Title: Keratinocyte-associated protein 3 (KRTCAP3) in Homo sapiens

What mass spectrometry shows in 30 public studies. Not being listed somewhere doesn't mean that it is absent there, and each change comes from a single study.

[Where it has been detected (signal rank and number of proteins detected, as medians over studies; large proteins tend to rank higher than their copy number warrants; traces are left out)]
* jejunal enteroids  #2300 of 6700 (1 study)
* jejunal mucosa  #2400 of 6400 (1 study)
* enteroids  #3400 of 6300 (1 study)
* intestinal organoid monolayers (Homo sapiens with microbial community)  #3500 of 6300 (1 study)
* patient-derived tumoroids  #3600 of 6600 (1 study)
* intestinal epithelial cell monolayers  #3400 of 5500 (1 study)
* colon organoids  #4100 of 7500 (1 study)
* bronchial epithelial cells  #3800 of 5500 (1 study)
* pancreas  #4200 of 6200 (1 study)
* jejunal enterocytes  #4200 of 6200 (1 study)
* A431 cells  #4800 of 8000 (2 studies, 4400 to 5200)
* mammary xenograft tumor (Homo sapiens with Mus musculus)  #5200 of 8100 (1 study)
* SU.86.86 cells  #5200 of 7900 (1 study)
* LS180 cells  #6100 of 11000 (1 study)
* SW1463 cells  #5400 of 8600 (1 study)
* COR-L24 cells  #5400 of 8500 (1 study)
* KYSE-270 cells  #5400 of 8300 (1 study)
* HCT116 cells  #5400 of 8300 (3 studies, 4400 to 7000)
* colorectal tumor  #6700 of 10000 (1 study)
* prostate cancer cells  #6700 of 9600 (1 study)
* Huh7 cells  #7600 of 11000 (1 study)

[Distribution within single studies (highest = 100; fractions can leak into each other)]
* esophagus cancer cell lines 100, large intestine cancer cell lines 67, pancreas cancer cell lines 30, biliary tract cancer cell lines 24, down to thyroid cancer cells 4
* HCC1569 cells 100, HCC70 cells 95, MCF7 cells 79, LCC2 cells 68, down to SK-BR-3 cells 35
* MCF7 cells 100, HCC1143 cells 76, SUM149PT cells 74, HCC38 cells 61, down to T47D cells 35

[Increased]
* 22Rv1 prostate cancer cells vs benign RWPE-1 cells, both in MEM, in human 22Rv1 prostate cancer cells vs human RWPE-1 benign prostate epithelial cells: quantified only in 22Rv1 (n=3)
* ancestral SARS-CoV-2 (3 days) vs UV-inactivated ancestral virus, in human Calu-3 lung adenocarcinoma cells: 1.4-fold (n=3)
* ancestral SARS-CoV-2 (3 days) vs not infected, in human Calu-3 lung adenocarcinoma cells: 1.6-fold (n=3)
* 25 µM mitragynine (24 h) vs DMSO vehicle, in human HT-29 colorectal adenocarcinoma cells: 1.5-fold (n=5)
* 50 µM mitragynine (24 h) vs DMSO vehicle, in human HT-29 colorectal adenocarcinoma cells: 1.9-fold (n=5)
* day 17 of differentiation vs day 0 iPSCs, in human Ff-I01 iPSCs differentiated into hepatocyte-like cells in 2D culture: 3.2-fold (n=2)
* day 21 of differentiation vs day 0 iPSCs, in human Ff-I01 iPSCs differentiated into hepatocyte-like cells in 2D culture: 2.3-fold (n=3)
* LNCaP prostate cancer cells vs benign RWPE-1 cells, both in MEM, in human LNCaP prostate cancer cells vs human RWPE-1 benign prostate epithelial cells: quantified only in LNCaP (n=3)
* 10 nM R1881 vs ethanol vehicle, in human LNCaP cells grown in charcoal-stripped serum medium: 1.7-fold (n=3)
* STARD7 shRNA knockdown vs control shRNA, in human MCF7 breast cancer cells: 2.2-fold (n=3)
* 5 uM brequinar (24 h) vs DMSO, in human PaTu-8902 pancreatic cancer cells: 1.4-fold (n=3)

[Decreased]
* DZNep vs vehicle, SARS-CoV infected, in primary normal human bronchial epithelial cells (NHBE) grown in culture: 1.5-fold (n=6)
* SARS-CoV-2 infection vs mock, both vehicle-treated, in primary normal human bronchial epithelial cells (NHBE) grown in culture: 1.9-fold (n=6)
* SARS-CoV-2 infection (24 h) vs mock, in human Calu-3 cells: 1.3-fold (n=3)
* day 60 vs day 5 of maturation, wild type, in human iPSC-derived cardiomyocytes: 3.3-fold (n=3)
* day 3 of neuronal differentiation vs undifferentiated iPSCs, in human KOLF2.1J iPSCs differentiated into neurons in culture: quantified only in day 0 (n=5)
* day 7 of neuronal differentiation vs undifferentiated iPSCs, in human KOLF2.1J iPSCs differentiated into neurons in culture: quantified only in day 0 (n=5)
* day 10 of neuronal differentiation vs undifferentiated iPSCs, in human KOLF2.1J iPSCs differentiated into neurons in culture: quantified only in day 0 (n=5)
* day 14 of neuronal differentiation vs undifferentiated iPSCs, in human KOLF2.1J iPSCs differentiated into neurons in culture: quantified only in day 0 (n=5); this study has 2 more such comparisons
* day 4 of differentiation vs day 0 iPSCs, in human Ff-I01 iPSCs differentiated into hepatocyte-like cells in 2D culture: 2.4-fold (n=2)
* day 9 of differentiation vs day 0 iPSCs, in human Ff-I01 iPSCs differentiated into hepatocyte-like cells in 2D culture: 1.8-fold (n=3)
* squamous cell carcinoma vs adenocarcinoma, in early-stage non-small cell lung cancer tumours: 1.3-fold (n=32)
* large cell neuroendocrine carcinoma vs adenocarcinoma, in early-stage non-small cell lung cancer tumours: 1.4-fold (n=10)

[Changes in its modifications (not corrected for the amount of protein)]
* S214 phosphorylation (Q53RY4): 4 days vs 0 min of differentiation, in human pluripotent stem cells differentiating into cerebral organoids: 1.6-fold lower (n=4)
* S214 phosphorylation (Q53RY4): 8 days vs 0 min of differentiation, in human pluripotent stem cells differentiating into cerebral organoids: 1.6-fold lower (n=4)